Tc00.1047053507641.50 Mucin-associated surface protein (MASP), Trypanosoma cruzi [Q4DYS2]

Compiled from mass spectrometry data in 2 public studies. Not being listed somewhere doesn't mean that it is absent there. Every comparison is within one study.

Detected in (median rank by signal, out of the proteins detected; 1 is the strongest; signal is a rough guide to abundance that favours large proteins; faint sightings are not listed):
  cultured cells (Trypanosoma cruzi with Rattus norvegicus) — #1600 of 3100 (1 study)
  cultured cells — #1900 of 3200 (1 study)
  trypomastigotes — #2000 of 3400 (1 study)

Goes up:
  Trypanosoma cruzi Sylvio X10 metacyclic trypomastigotes purified from culture vs Trypanosoma cruzi Sylvio X10 epimastigotes from axenic culture | metacyclic trypomastigotes vs epimastigotes | 2.3-fold (n=4)
  Trypanosoma cruzi Sylvio X10 amastigotes purified from infected H9-C2 cardiomyocyte cultures vs Trypanosoma cruzi Sylvio X10 epimastigotes from axenic culture | amastigotes vs epimastigotes | 3.1-fold (n=4)